**SAFB – SAFB protein in Bos taurus [A5PJP2]**

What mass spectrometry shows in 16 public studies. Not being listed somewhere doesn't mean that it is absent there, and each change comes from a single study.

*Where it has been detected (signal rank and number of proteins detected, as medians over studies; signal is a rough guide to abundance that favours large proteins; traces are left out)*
- testis — no. 150 of 4400 (1 study)
- MDBK cells (Bos taurus with Caprine alphaherpesvirus 1) — no. 240 of 3100 (1 study)
- MDBK cells — no. 240 of 3100 (1 study)
- cumulus cells — no. 250 of 2100 (1 study)
- arcuate nucleus — no. 360 of 4300 (1 study)
- rumen epithelium — no. 350 of 3000 (1 study)
- blastocyst — no. 380 of 2200 (2 studies, 350 to 410)
- anterior pituitary — no. 570 of 3800 (1 study)
- granulosa cells — no. 630 of 4100 (1 study)
- myoblasts — no. 950 of 4800 (1 study)
- endometrial epithelial cells — no. 600 of 1700 (1 study)
- corpus luteum — no. 700 of 1700 (1 study)
- kidney — no. 2800 of 5200 (1 study)

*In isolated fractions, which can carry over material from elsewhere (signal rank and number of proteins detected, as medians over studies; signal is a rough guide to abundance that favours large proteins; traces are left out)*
- endometrium, decellularized extracellular matrix — no. 400 of 1900 (1 study)
- ovarian medulla, decellularized extracellular matrix — no. 650 of 2200 (1 study)

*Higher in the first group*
- injury plus cytokines vs untreated, in culture medium of knee articular cartilage explants from 1-2-week-old calves: 3.4x (n=3)
- blastocyst vs 8-12 cell stage, in pools of 4 in vivo-developed embryos from Holstein donor cows: 7.8x (n=4)

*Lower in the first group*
- pregnancy month >7 vs month 1-2, in corpus luteum of German Fleckvieh dairy cows: 1.7x (n=8)